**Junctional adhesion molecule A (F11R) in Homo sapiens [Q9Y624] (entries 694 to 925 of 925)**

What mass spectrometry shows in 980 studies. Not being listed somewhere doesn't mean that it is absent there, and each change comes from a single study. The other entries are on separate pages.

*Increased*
EBV infection (14 days) vs uninfected [primary B cells isolated from human peripheral blood and cultured]: 3.5-fold (n=3)
EBV infection (28 days) vs uninfected [primary B cells isolated from human peripheral blood and cultured]: 3.8-fold (n=3)
24 h after induction vs uninduced, both DMSO vehicle [chromatin fraction of human BLaER1 cells]: 1.5-fold (n=3)
3D culture vs 2D culture [human C3A hepatocellular carcinoma cells]: 1.9-fold (n=3)
TWS119 (7 µmol/L) vs DMSO [chronically stimulated human primary CD8+ T cells expanded in culture]: 1.9-fold (n=3)
1% O2 vs 20% O2 for 7 days [primary human coronary artery endothelial cells cultured for 7 days]: 1.7-fold (n=5)
STM METTL3 inhibitor vs DMSO [cultured human cells]: 1.4-fold (n=4)
rosiglitazone vs solvent control [adipocytes differentiated in culture from stromal vascular fraction cells of human subcutaneous adipose tissue]: 3.4-fold (n=7)
embryoid body differentiation vs undifferentiated stem cells [embryoid bodies differentiated from human HS980 embryonic stem cells vs human HS980 embryonic stem cells]: 1.9-fold (n=3)
5 µM DDI199 (48 h) vs untreated [patient-derived GNS166 glioma stem cells]: 3.9-fold (n=3)
5 µM FRB44 vs untreated [patient-derived GNS166 glioma stem cells cultured as adherent neural stem cell cultures]: 1.7-fold (n=4)
5 µM FRB56 vs untreated [patient-derived GNS166 glioma stem cells cultured as adherent neural stem cell cultures]: 1.8-fold (n=4)
YRDC knockdown vs control knockdown, both in high threonine medium [human GSC456 glioblastoma stem cells]: 2-fold (n=4)
TM9SF2 knockdown vs non-targeting shRNA control [human H460 lung cancer cells]: 1.6-fold (n=3)
chloroquine vs untreated [human Hap1 cells]: 1.3-fold (n=2)
BRG1 knockout after 8 months vs early time point [human HCT116 colorectal cancer cells]: 1.9-fold (n=2)
auxin-induced UPF1 depletion (24 h) vs DMSO [human HCT116 cells with auxin-inducible degron-tagged UPF1]: 1.6-fold (n=4)
chronic heat stress 39 °C for 4 days vs 37 °C, wild type [human HEK293T cells]: 1.6-fold (n=3)
chronic heat stress 39 °C for 4 days vs 37 °C, Hsp90α knockout [human HEK293T cells]: 1.7-fold (n=3)
chronic heat stress 39 °C for 4 days vs 37 °C, Hsp90β knockout [human HEK293T cells]: 1.6-fold (n=3)
cPDS vs untreated [human HEK293T cells]: 1.6-fold (n=5)
NDUFB10 knockout vs wild type [human HEK293T cells]: 1.8-fold (n=3)
day 12 of hepatogenic differentiation vs day 0 undifferentiated [human induced pluripotent stem cells undergoing hepatogenic differentiation]: 2.5-fold (n=4)
day 12 of HC3X differentiation vs day 0 undifferentiated [human induced pluripotent stem cells undergoing hepatogenic differentiation]: 2.5-fold (n=4)
simvastatin (25 µM, 48 h) vs vehicle control [human HepG2 cells]: 2.1-fold (n=3, technical repeats)
replicative senescence vs proliferative [human IMR90 lung fibroblasts]: quantified only in Senescent (n=4)
induced hepatocytes vs iPSCs, both control [induced hepatocytes differentiated from human iPSCs in culture vs human induced pluripotent stem cells]: 3.8-fold (n=5)
iPSC 201B7 vs parental dermal fibroblasts [human induced pluripotent stem cells 201B7 vs human dermal fibroblasts HDF1388 in culture]: quantified only in iPSC (n=3)
day 4 of differentiation vs day 0 iPSCs [human Ff-I01 iPSCs differentiated into hepatocyte-like cells in 2D culture]: 1.9-fold (n=2)
day 7 of differentiation vs day 0 iPSCs [human Ff-I01 iPSCs differentiated into hepatocyte-like cells in 2D culture]: 3.2-fold (n=3)
day 9 of differentiation vs day 0 iPSCs [human Ff-I01 iPSCs differentiated into hepatocyte-like cells in 2D culture]: 3-fold (n=3)
day 11 of differentiation vs day 0 iPSCs [human Ff-I01 iPSCs differentiated into hepatocyte-like cells in 2D culture]: 2.9-fold (n=3); this study has 3 more such comparisons
pitavastatin (24 h) vs DMSO, in BRAF-inhibitor resistant cells [human K029A melanoma cells]: 1.9-fold (n=3)
pitavastatin (24 h) vs DMSO, in LacZ-expressing cells [chronically BRAF-inhibitor adapted human K029A melanoma cells]: 1.5-fold (n=3)
ATP6V1E1 knockdown vs non-targeting control [lysosomes isolated by Lyso-IP from human K562 CRISPRi cells (total lysosomal extract)]: 3.7-fold (n=3)
imatinib vs untreated in K562 [human K562 chronic myeloid leukemia cells and their imatinib-resistant derivative ImR]: 1.4-fold (n=4)
palbociclib (7 days) vs DMSO, in serum-containing medium [human MDA-MB-231 breast cancer cells]: 2.3-fold (n=2)
palbociclib (7 days) vs DMSO, serum-free medium for the last 24 h [human MDA-MB-231 breast cancer cells]: 1.5-fold (n=3)
EZH2 inhibitor vs DMSO [human OCI-Ly18 diffuse large B cell lymphoma cells]: 1.6-fold (n=4)
DOT1L inhibitor plus EZH2 inhibitor vs DMSO [human OCI-Ly18 diffuse large B cell lymphoma cells]: 1.7-fold (n=4)
RMC-7977 (168 h) vs DMSO [human PANC-1 pancreatic cancer cells]: 2.6-fold (n=3)
pancreatoblastoma vs normal [formalin-fixed paraffin-embedded pancreas tissue from people]: 1.6-fold (n=9)
pancreatic ductal adenocarcinoma vs normal [formalin-fixed paraffin-embedded pancreas tissue from people]: 1.5-fold (n=9)
long-term zinc treatment vs untreated [human PC-3 prostate cancer cells]: 1.6-fold (n=3)
ZNF217 knockout vs wild type [human RC-K8 lymphoma cell clones]: 1.6-fold (n=4)
CTCF degradation by IAA (24 h) vs untreated [human SEM B-cell acute lymphoblastic leukemia cells carrying an auxin-inducible degron on CTCF]: 1.4-fold (n=3)
CTCF degradation by IAA (48 h) vs untreated [human SEM B-cell acute lymphoblastic leukemia cells carrying an auxin-inducible degron on CTCF]: 1.8-fold (n=3)
10 µM TBBPS vs DMSO (4 days) [in vitro differentiated human SGBS adipocytes]: 1.6-fold (n=4)
10 µM TBBPA vs DMSO (8 days) [in vitro differentiated human SGBS adipocytes]: 1.6-fold (n=4)
10 µM TCBPS vs DMSO (8 days) [in vitro differentiated human SGBS adipocytes]: 1.5-fold (n=4)
differentiation for 10 days vs undifferentiated, wild type [human SH-SY5Y neuroblastoma cells]: 2-fold (n=3)
10-fold excess cysteine vs complete medium (24 h) [human SKBR3 cells]: 1.6-fold (n=3)
3D culture vs 2D culture [human SK-HEP-1 hepatocellular carcinoma cells]: 3.3-fold (n=4)
2 days after wounding vs 1 day after wounding [full-thickness skin biopsies from leg wounds of healthy older adults]: 1.8-fold (n=14)
20 nm ammonium gold nanoparticles (15 µg/mL, 24 h) vs untreated [undifferentiated human THP-1 monocytic cells]: 1.7-fold (n=3)
TNF plus cycloheximide (4 h) vs before treatment [culture supernatant of human THP-1 cells]: 5.4-fold (n=4)
TNF plus cycloheximide (24 h) vs before treatment [culture supernatant of human THP-1 cells]: 2.9-fold (n=4)
40 nM bis-HTE-dd-cGAMP for 18 h vs untreated [human THP-1 monocytic cells]: 2-fold (n=4)
chloroquine vs untreated [small extracellular vesicles from human triple-negative breast cancer cells]: 1.4-fold (n=3)
chloroquine vs untreated, both in MAP1LC3B knockout [small extracellular vesicles from human triple-negative breast cancer cells]: 1.4-fold (n=2)
temozolomide for 3 days vs untreated [human U251 glioblastoma cells under continuous temozolomide treatment]: 1.7-fold (n=5)
temozolomide for 6 days vs untreated [human U251 glioblastoma cells under continuous temozolomide treatment]: 1.5-fold (n=5)
CKD stage 5 vs healthy controls [urine of adult people]: 9-fold (n=6)
CKD stage 5 vs CKD stage 1 [urine of adult people]: 2.5-fold (n=9)
recipients 4 weeks after transplantation vs donors before transplantation [urine of people in living kidney transplantation]: 3.3-fold (n=23)
recipients 1 year after transplantation vs donors before transplantation [urine of people in living kidney transplantation]: 3.4-fold (n=4)
reconditioning with whole blood vs decellularized [tissue-engineered human veins]: 4.9-fold (n=15)
severe obesity vs non-obese controls [visceral abdominal adipose tissue of adults]: 1.9-fold (n=16)
etoposide-resistant WERI-ETOR vs parental WERI-RB1 [human WERI-RB1 retinoblastoma cells]: 2-fold (n=5)
aging vs control [human WI-38 fibroblast cells]: 2.4-fold

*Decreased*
22Rv1 prostate cancer cells vs benign RWPE-1 cells, both in MEM [human 22Rv1 prostate cancer cells vs human RWPE-1 benign prostate epithelial cells]: 3.9-fold (n=3)
myelomeningocele vs healthy fetuses [amniotic fluid supernatant from human fetal pregnancies]: 1.6-fold (n=18)
chronic granulomatous disease vs healthy [purified blood neutrophil granulocytes from humans]: 1.6-fold (n=5)
BT-549 triple-negative breast cancer cells vs non-tumorigenic MCF-10A cells [human BT-549 breast cancer cells vs human MCF-10A breast epithelial cells]: 61-fold (n=9)
SARS-CoV-2 infection (24 h) vs mock [human Calu-3 cells]: 1.4-fold (n=3)
day 25 vs day 0 of differentiation [human cerebral organoids derived from stem cells]: 3.3-fold (n=4)
day 43 vs day 0 of differentiation [human cerebral organoids derived from stem cells]: 4.8-fold (n=4)
day 70 vs day 0 of differentiation [human cerebral organoids derived from stem cells]: 5.6-fold (n=4)
day 120 vs day 0 of differentiation [human cerebral organoids derived from stem cells]: 5.8-fold (n=4)
colon tumour vs non-tumour mucosa [extracellular vesicles isolated from the interstitium of human colon tissue]: 2-fold (n=10)
inflamed Crohn's disease vs non-IBD control [colon mucosa from surgical resections of humans]: 1.5-fold (n=8)
cortical organoids (BrainPhys medium) vs undifferentiated iPSCs [10-week cortical organoids differentiated from human induced pluripotent stem cells vs human induced pluripotent stem cells (UCLiOO017-A-1 line)]: 430-fold (n=3)
embryoid bodies vs iPSCs [embryoid bodies differentiated from human hi12 iPSCs vs human hi12 induced pluripotent stem cells]: 2.2-fold (n=3)
embryoid body differentiation vs undifferentiated stem cells [embryoid bodies differentiated from human H9 embryonic stem cells vs human H9 embryonic stem cells]: 1.7-fold (n=3)
CSC-enriched spheroids in serum-free 3D culture vs adherent parental cells in serum-containing medium [human HCT116 colorectal cancer cells]: 3.1-fold (n=3)
MG132 vs DMSO in cysteine-free medium [human HEK293T cells]: 1.7-fold (n=4)
HNF4A DNA-binding domain deletion vs wild type, at day 16 [immature hepatocytes (day 16 of differentiation) derived from human embryonic stem cells]: 1.7-fold (n=4)
serum-free substitute vs fetal bovine serum at seeding, 1 week culture [3D spheroids of primary human hepatocytes]: 1.5-fold (n=4)
25 µM mitragynine (24 h) vs DMSO vehicle [human HT-29 colorectal adenocarcinoma cells]: 2.3-fold (n=5)
MERS-CoV infection (24 h) vs mock [human Huh7 hepatoma cells]: 1.4-fold (n=3)
Ngn2-induced neurons (18 days) vs hiPSCs [human hiPSC-derived Ngn2-induced neurons vs human hiPSCs]: 6.2-fold (n=2)
differentiation time point 10 vs time point 1 [human iPSC-derived NGN2-induced glutamatergic neurons]: 3.6-fold (n=2)
day 2 vs day 0 of neuronal differentiation [H9 human embryonic stem cells differentiating into induced neurons by NGN2 induction]: 1.8-fold (n=2)
day 4 vs day 0 of neuronal differentiation [H9 human embryonic stem cells differentiating into induced neurons by NGN2 induction]: 5.3-fold (n=2)
day 6 vs day 0 of neuronal differentiation [H9 human embryonic stem cells differentiating into induced neurons by NGN2 induction]: 11-fold (n=2)
day 8 vs day 0 of neuronal differentiation [H9 human embryonic stem cells differentiating into induced neurons by NGN2 induction]: 29-fold (n=2); this study has 2 more such comparisons
9 days of differentiation vs undifferentiated iPSCs [human iPSC-derived NGN2-induced glial-free excitatory neurons (igNeurons) differentiated from iPSCs]: 3.5-fold (n=3)
day 40 neurons vs undifferentiated iPSCs [human iPSC-derived NGN2-induced glial-free excitatory neurons (igNeurons) differentiated from iPSCs]: 9.8-fold (n=3)
day 7 of neuronal induction vs undifferentiated iPSCs [human iPSC-derived cells carrying doxycycline-inducible NGN2, cultured feeder-free]: 28-fold (n=3)
day 14 of neuronal induction vs undifferentiated iPSCs [human iPSC-derived cells carrying doxycycline-inducible NGN2, cultured feeder-free]: 27-fold (n=3)
day 60 vs day 5 of maturation, wild type [human iPSC-derived cardiomyocytes]: 2.7-fold (n=3)
day 60 vs day 5 of maturation, cTnC D65A mutant [human iPSC-derived cardiomyocytes]: 2.5-fold (n=3)
day 3 of neuronal differentiation vs undifferentiated iPSCs [human KOLF2.1J iPSCs differentiated into neurons in culture]: 7.9-fold (n=5)
day 10 of neuronal differentiation vs undifferentiated iPSCs [human KOLF2.1J iPSCs differentiated into neurons in culture]: quantified only in day 0 (n=5)
day 14 of neuronal differentiation vs undifferentiated iPSCs [human KOLF2.1J iPSCs differentiated into neurons in culture]: quantified only in day 0 (n=5)
day 21 of neuronal differentiation vs undifferentiated iPSCs [human KOLF2.1J iPSCs differentiated into neurons in culture]: quantified only in day 0 (n=5)
day 28 of neuronal differentiation vs undifferentiated iPSCs [human KOLF2.1J iPSCs differentiated into neurons in culture]: quantified only in day 0 (n=5)
day 3 vs day 0 of doxycycline-induced NGN3 differentiation [human NGN3-inducible iPSC-derived neurons (NGN3m line) differentiated in culture]: 7.9-fold (n=3)
day 5 vs day 0 of doxycycline-induced NGN3 differentiation [human NGN3-inducible iPSC-derived neurons (NGN3m line) differentiated in culture]: 19-fold (n=3)
day 5 vs day 3 of doxycycline-induced NGN3 differentiation [human NGN3-inducible iPSC-derived neurons (NGN3m line) differentiated in culture]: 2.4-fold (n=3)
chronic BRAF-inhibitor resistant vs parental, both DMSO-treated [human K029A melanoma cells]: 2-fold (n=3)
pitavastatin plus GGPP vs pitavastatin alone, in BRAF-inhibitor resistant cells [human K029A melanoma cells]: 1.7-fold (n=3)
day 34 vs day 22 of differentiation [kidney organoids differentiated from human induced pluripotent stem cells]: 1.5-fold (n=3)
100 nM CG-428 (2 h) vs DMSO [human KM-12 colorectal cancer cells]: 2.2-fold (n=3)
LNCaP prostate cancer cells vs benign RWPE-1 cells, both in MEM [human LNCaP prostate cancer cells vs human RWPE-1 benign prostate epithelial cells]: 4.5-fold (n=3)
idiopathic pulmonary fibrosis vs control [lung tissue biopsies from adult patients]: 2.8-fold (n=11)
lung tumor vs normal tumor-adjacent tissue [lung tissue of non-small cell lung cancer patients]: 2.1-fold (n=25)
CL1-5 cell line vs CL1-0 cell line [membrane proteins from human lung adenocarcinoma cell lines]: 10-fold (n=3)
TGF-β1 (10 days) vs untreated [human MCF10A cells]: 2.1-fold (n=2)
co-culture with neural progenitor cells vs spheroids alone [human MCF-7 breast cancer cells FACS-sorted from 3D spheroids]: 1.4-fold (n=4)
actinomycin D (18 h) vs untreated [human MDA-MB-231 breast cancer cells]: quantified only in untreated (n=5)
MDA-MB-231 triple-negative breast cancer cells vs non-tumorigenic MCF-10A cells [human MDA-MB-231 breast cancer cells vs human MCF-10A breast epithelial cells]: 3.4-fold (n=9)
CD44 siRNA knockdown vs control [human MDA-MB-468 breast cancer cells]: 1.3-fold (n=3)
M2c (M-CSF, then IL-10) vs M1 (GM-CSF, then LPS and IFN-γ) [primary human monocyte-derived macrophages differentiated in vitro from blood CD14+ monocytes]: 2.6-fold (n=4)
differentiation time point 10 vs time point 1 [human iPSC-derived patterned motor neurons]: 3.6-fold (n=2)
CAF-induced MDSC vs immature dendritic cells [monocyte-derived myeloid cells from healthy human blood donors]: 1.8-fold (n=3)
IFN-γ (48 h) vs no IFN-γ, both with PTP4A1 siRNA [human NCI-H1944 lung adenocarcinoma cells]: 1.4-fold (n=3)
day 21 neural stem cells vs day 0 iPSCs [3D neural stem cell spheroids derived from human SBAD2 iPSCs by neural induction vs human SBAD2 induced pluripotent stem cells]: 7.7-fold (n=5)
5 uM brequinar (7 days) vs DMSO [human PaTu-8902 pancreatic cancer cells]: 1.3-fold (n=3)
PC3 prostate cancer cells vs benign RWPE-1 cells, both in MEM [human PC3 prostate cancer cells vs human RWPE-1 benign prostate epithelial cells]: 3.6-fold (n=3)
12 h after enzymatic dissociation vs undissociated monolayer [human induced pluripotent stem cell-derived retinal pigment epithelium monolayers]: 1.6-fold (n=3)
4 days vs 0 min of differentiation [human pluripotent stem cells differentiating into cerebral organoids]: 1.9-fold (n=4)
8 days vs 0 min of differentiation [human pluripotent stem cells differentiating into cerebral organoids]: 2.3-fold (n=4)
DON plus prostratin vs untreated [human U1 promonocytic cells latently infected with HIV-1]: 1.3-fold (n=3)
DON plus prostratin vs untreated [human U937 promonocytic cells]: 1.3-fold (n=3)
1 mM glyoxal (48 h) vs untreated [primary human umbilical vein endothelial cells (HUVEC) cultured in vitro]: 1.6-fold (n=4)
TBXT-inhibiting DARPin D4 vs control DARPin E3_5, both with IGFBP3 knockout [human UM-Chor1 chordoma cells expressing Cas9]: 2.1-fold (n=3)

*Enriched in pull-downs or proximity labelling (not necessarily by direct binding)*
wild-type KRAS PhastID pull-down vs no-bait control [PhastID proximity-labeling streptavidin pull-downs from human A549 cells]: quantified only in KRAS WT bait (n=3)
KRAS G12C PhastID pull-down vs no-bait control [PhastID proximity-labeling streptavidin pull-downs from human A549 cells]: quantified only in KRAS G12C bait (n=3)
KRAS G12D PhastID pull-down vs no-bait control [PhastID proximity-labeling streptavidin pull-downs from human A549 cells]: quantified only in KRAS G12D bait (n=3)
KRAS G12V PhastID pull-down vs no-bait control [PhastID proximity-labeling streptavidin pull-downs from human A549 cells]: quantified only in KRAS G12V bait (n=3)
CD9-TurboID vs cytosolic TurboID, 30 min biotin [streptavidin pull-downs of biotinylated proteins from CD9-knockout human A549 lung epithelial cells]: quantified only in CD9 uninfected 30 min (n=3)
CD9-TurboID vs cytosolic TurboID, 60 min biotin [streptavidin pull-downs of biotinylated proteins from CD9-knockout human A549 lung epithelial cells]: quantified only in CD9 uninfected 60 min (n=3)
Kir2.1 wild-type BioID vs transmembrane control BioID [BirA*-FLAG bait BioID streptavidin pull-downs from human Flp-In T-REx 293 cells]: quantified only in Kir2.1 WT (n=3)
APEX2-CFTR WT pull-down vs non-transfected cells [streptavidin pull-downs of biotinylated proteins from human HEK293 cells]: quantified only in APEX2-CFTR WT (n=3)
LYN-miniTurbo pull-down vs GFP-miniTurbo, both DMSO [streptavidin pull-downs of miniTurbo proximity labelling in human Flp-In T-REx 293 cells]: 16-fold (n=3)
biotinylated glycoproteins vs non-biotinylated background, parental cells [cell surface of human 293T cells]: 110-fold (n=4)
biotinylated glycoproteins vs non-biotinylated background, TECPR2 mutant cells [cell surface of human 293T cells]: 860-fold (n=4)
ZDHHC20(Y181G) vs wild-type ZDHHC20, both labelled with 18-Bz probe [probe-labelled, click-enriched proteins from human PANC-1 cells overexpressing ZDHHC20]: quantified only in Y181G mutant (n=4)
BirA*-KRasG12V pull-down vs BirA* alone, cells on plastic dishes [streptavidin pull-downs from a human pancreatic cell line (KP4, Suit-2 or h6c7) expressing BirA* constructs]: quantified only in KRas plastic (n=3)
endocytosed biotinylated capture vs control capture, hypoxia [streptavidin pull-downs from patient-derived glioblastoma culture U3047MG]: quantified only in Endocytosed hypoxia (n=3)
surface biotinylation pull-down vs non-biotinylated control [KMT2A-rearranged B-cell precursor acute lymphoblastic leukemia patient-derived xenograft cells isolated from spleens of NSG mice]: quantified only in Biotinylated (n=11)
basolateral biotinylated pull-down vs non-biotinylated background [NeutrAvidin pull-downs from polarized human T84 cell monolayers on transwell inserts]: 39-fold (n=4)
surface-biotinylated capture vs control capture, normoxia [streptavidin pull-downs from human U87MG glioma cells]: quantified only in Surface normoxia (n=3)
surface-biotinylated capture vs control capture, hypoxia [streptavidin pull-downs from human U87MG glioma cells]: quantified only in Surface hypoxia (n=3)
endocytosed biotinylated capture vs control capture, normoxia [streptavidin pull-downs from human U87MG glioma cells]: quantified only in Endocytosed normoxia (n=3)
endocytosed biotinylated capture vs control capture, hypoxia [streptavidin pull-downs from human U87MG glioma cells]: quantified only in Endocytosed hypoxia (n=3)

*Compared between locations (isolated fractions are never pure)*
embryonal carcinoma cells vs foreskin fibroblasts [Homo sapiens]: quantified only in EC cells (n=3)
adipocyte-fraction EVs vs stromal vascular fraction EVs [Homo sapiens extracellular vesicles]: 1.7-fold higher (n=11)
primary adipocytes vs stromal vascular fraction [Homo sapiens]: 2.5-fold higher (n=7)
CAF secretome vs colorectal cancer cell secretome [Homo sapiens culture medium]: 1.8-fold lower (n=9)
P1 subpopulation vs unfractionated bulk sEVs [Homo sapiens cardiac progenitor cells extracellular vesicles]: 2.6-fold higher (n=4)
P2 subpopulation vs unfractionated bulk sEVs [Homo sapiens cardiac progenitor cells extracellular vesicles]: 2.1-fold higher (n=4)
P3 vs P2 subpopulation [small extracellular vesicles from human cardiac progenitor cell cultures, SEC-separated]: 2.8-fold lower (n=4)
membrane/organelle fraction vs cytosol, resting cells [Homo sapiens CD4+ T cells]: 3-fold higher (n=3)
isolated cerebral vessels vs bulk cortical tissue [cortical brain tissue of healthy adult humans]: 42-fold higher (n=4)
cultured fibroblasts vs cultured keratinocytes [Homo sapiens]: quantified only in keratinocytes (n=5)
exomeres vs extracellular vesicle pellet, 2D culture [conditioned medium of human DiFi colorectal cancer cells]: quantified only in EV pellet 2D (n=3)
supermeres vs extracellular vesicle pellet, 2D culture [conditioned medium of human DiFi colorectal cancer cells]: 3.5-fold lower (n=3)
supermeres vs extracellular vesicle pellet, 3D culture [conditioned medium of human DiFi colorectal cancer cells]: quantified only in EV pellet 3D (n=3)
non-vesicular fraction vs small EVs [conditioned medium of human DiFi colorectal cancer cells grown in a 3D hollow-fiber bioreactor]: 21-fold lower (n=4)
embryonic stem cells vs foreskin fibroblasts [Homo sapiens]: quantified only in hESCs (n=3)
fibroblasts vs embryonic stem cells [Homo sapiens]: 9.8-fold lower (n=3)
fibroblastic foci vs IPF alveoli [laser-capture microdissected formalin-fixed lung tissue from humans]: 5.4-fold lower (n=12)
fibroblasts vs iPSCs [Homo sapiens]: 13-fold lower (n=3)
foreskin fibroblasts vs H9 embryonic stem cells [Homo sapiens]: 2.5-fold lower (n=3)
foreskin fibroblasts vs HS980 embryonic stem cells [Homo sapiens]: 2.1-fold lower (n=3)
plasma membrane vs crude membrane in HBMEC/ciB cells [Homo sapiens HBMEC/ciB cells]: 2-fold higher (n=3)
HBMEC/ciB vs hCMEC/D3 plasma membrane [Homo sapiens plasma membrane]: 2.2-fold higher (n=3)
plasma membrane vs crude membrane in hCMEC/D3 cells [Homo sapiens hCMEC/D3 cells]: 1.8-fold higher (n=3)
immortalized HCMEC/D3 cells vs primary HBMVEC [Homo sapiens]: 5.5-fold lower (n=3)
microsomes vs cell lysate [human HEK293T cells expressing cleavable epitope-tagged REEP5]: 2-fold higher (n=3)
microsomes vs cell lysate [human HEK293T cells expressing cleavable epitope-tagged SEC61b]: 1.4-fold higher (n=3)
hepatic stellate cells vs hepatocytes [Homo sapiens]: 11-fold lower (n=3)
HepG2 cells vs PH5CH hepatocytes [Homo sapiens]: 1.7-fold higher (n=3)
Huh-7 Lunet hepatoma cells vs HEK293 cells [Homo sapiens]: 3.9-fold higher (n=4)
hiPS cells vs HEK293 cells, both carrying inducible KRAB-dCas9 [Homo sapiens]: 37-fold higher (n=3)
KURAMOCHI vs CAOV3 cells [Homo sapiens]: 1.5-fold lower (n=6)
liver sinusoidal endothelial cells vs hepatocytes [Homo sapiens]: 3.1-fold lower (n=3)
MCF-7 vs HEK293 cells [Homo sapiens]: 3.1-fold higher (n=3)
MDA-MB-231 exosomes vs MCF7 exosomes [Homo sapiens extracellular vesicles]: 3.7-fold lower (n=4)
MDA-MB-453 exosomes vs MCF7 exosomes [Homo sapiens extracellular vesicles]: 1.8-fold lower (n=4)
nucleus vs cytosol [human neural stem cells]: 2.5-fold higher (n=4)
islets vs exocrine tissue, non-pregnant [Homo sapiens]: 1.6-fold lower (n=6)
PC3 vs 22RV1 cells, both vehicle controls in full medium [Homo sapiens]: 4.2-fold lower (n=2)
RKO cells vs iPSCs [Homo sapiens]: 6.7-fold lower (n=3)
skull vs pelvis [Homo sapiens]: 2.2-fold higher (n=15)
small extracellular vesicles vs cell lysate [human SW480 colorectal cancer cells]: quantified only in SW480 sEV (n=3)
large extracellular vesicles vs cell lysate [human SW480 colorectal cancer cells]: quantified only in SW480 lEV (n=3)
small membrane-bound remnants vs cell lysate [human SW480 colorectal cancer cells]: quantified only in SW480 sMB-R (n=3)
small extracellular vesicles vs cell lysate [human SW620 colorectal cancer cells]: quantified only in SW620 sEV (n=3)
large extracellular vesicles vs cell lysate [human SW620 colorectal cancer cells]: quantified only in SW620 lEV (n=3)
small membrane-bound remnants vs cell lysate [human SW620 colorectal cancer cells]: quantified only in SW620 sMB-R (n=3)

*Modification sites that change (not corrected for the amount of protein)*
S264 phosphorylation (A0A087WY82): DYRK1A(WT)-SFB overexpression vs parental [human RPE-1 retinal pigment epithelial cells]: 1.9-fold higher (n=4)
S264 phosphorylation (A0A087WY82): kinase-dead DYRK1A(K188R)-SFB vs wild-type DYRK1A-SFB overexpression [human RPE-1 retinal pigment epithelial cells]: 1.5-fold lower (n=4)
S276 phosphorylation (A0A087WY82): DYRK1A(WT)-SFB overexpression vs parental [human RPE-1 retinal pigment epithelial cells]: 1.4-fold higher (n=4)
S284 phosphorylation (Q9Y624): 30 min anti-IgM stimulation vs unstimulated, both with DMSO solvent [human BL-2 Burkitt lymphoma cells]: 1.6-fold higher (n=2)
S284 phosphorylation (Q9Y624): 10% serum (10 min) vs untreated [human BT-474 cells]: 2.5-fold lower (n=4)
S284 phosphorylation (Q9Y624): SCF (8 min) vs untreated [human skin-derived mast cells cultured from skin]: 2.9-fold higher (n=3)
S284 phosphorylation (Q9Y624): SCF (30 min) vs untreated [human skin-derived mast cells cultured from skin]: 2.3-fold higher (n=3)
S284 phosphorylation (Q9Y624): SCF (8 min) vs untreated [human skin-derived mast cells cultured from foreskin tissue]: 2.9-fold higher (n=3)
S284 phosphorylation (Q9Y624): SCF (30 min) vs untreated [human skin-derived mast cells cultured from foreskin tissue]: 2.3-fold higher (n=3)
S284 phosphorylation (Q9Y624): 1 day vs 0 min of differentiation [human pluripotent stem cells differentiating into cerebral organoids]: 1.3-fold lower (n=4)
S284 phosphorylation (Q9Y624): 4 days vs 0 min of differentiation [human pluripotent stem cells differentiating into cerebral organoids]: 1.8-fold lower (n=4)
S284 phosphorylation (Q9Y624): 8 days vs 0 min of differentiation [human pluripotent stem cells differentiating into cerebral organoids]: 2.4-fold lower (n=4)
S284 and/or S287 phosphorylation (Q9Y624): SARS-CoV-2 infection (24 h) vs mock [human A549-ACE2 cells]: 2.4-fold higher (n=3)
S287 phosphorylation (Q9Y624): HBSS starvation (1 h) vs fed DMEM [human A549 cells]: 2.2-fold higher (n=6)
S287 phosphorylation (Q9Y624): 30 min anti-IgM stimulation vs unstimulated, both with DMSO solvent [human BL-2 Burkitt lymphoma cells]: 2.2-fold higher (n=2)
S287 phosphorylation (Q9Y624): CRP-XL (10 µg/ml, 5 min) vs resting [washed blood platelets from healthy adult volunteers]: 3.6-fold higher (n=5)
S287 phosphorylation (Q9Y624): 10% serum (10 min) vs untreated [human BT-474 cells]: 3.2-fold lower (n=4)
S287 phosphorylation (Q9Y624): 10% serum (10 min) vs untreated [human MIA PaCa-2 cells]: 3.3-fold lower (n=4)
S287 phosphorylation (Q9Y624): 10% serum (10 min) vs untreated [human ML-1 cells]: 1.6-fold higher (n=4)
S287 phosphorylation (Q9Y624): USP7 inhibitor (2 h) vs untreated [human retinal pigment epithelial cells]: 1.5-fold higher (n=3)
S287 phosphorylation (Q9Y624): USP7 inhibitor (4 h) vs untreated [human retinal pigment epithelial cells]: 1.5-fold higher (n=2)
S287 phosphorylation (Q9Y624): 1 day vs 0 min of differentiation [human pluripotent stem cells differentiating into cerebral organoids]: 1.4-fold lower (n=4)
S287 phosphorylation (Q9Y624): 4 days vs 0 min of differentiation [human pluripotent stem cells differentiating into cerebral organoids]: 2.2-fold lower (n=4)
S287 phosphorylation (Q9Y624): 8 days vs 0 min of differentiation [human pluripotent stem cells differentiating into cerebral organoids]: 2.5-fold lower (n=4)
S296 phosphorylation (Q9Y624): 10% serum (10 min) vs untreated [human BT-474 cells]: 1.8-fold lower (n=4)
Y280 phosphorylation (Q9Y624): ionizing irradiation vs not irradiated, RICTOR knockdown [human ACHN kidney cancer cells with RICTOR shRNA]: 33-fold lower (n=4)
Y280 phosphotyrosine (Q9Y624): CRP-XL (10 µg/ml, 5 min) vs resting [washed blood platelets from healthy adult volunteers]: 1.7-fold lower (n=5)
Y280 tyrosine phosphorylation (Q9Y624): CSK inhibitor (15 min) vs DMSO [human TMD8 B-cell lymphoma cells]: 2.8-fold higher (n=3)
Y280 tyrosine phosphorylation (Q9Y624): CSK inhibitor (120 min) vs DMSO [human TMD8 B-cell lymphoma cells]: 2.6-fold higher (n=3)